== Daphnia magna APZ42_028690 (THO complex subunit) ==

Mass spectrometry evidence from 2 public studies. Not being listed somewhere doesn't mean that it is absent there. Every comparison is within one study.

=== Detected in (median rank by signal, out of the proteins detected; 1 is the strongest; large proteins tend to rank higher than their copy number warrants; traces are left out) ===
- gut [no. 490 of 5000 (1 study)]
- whole organism [no. 550 of 2300 (1 study)]
- whole body [no. 990 of 4400 (1 study)]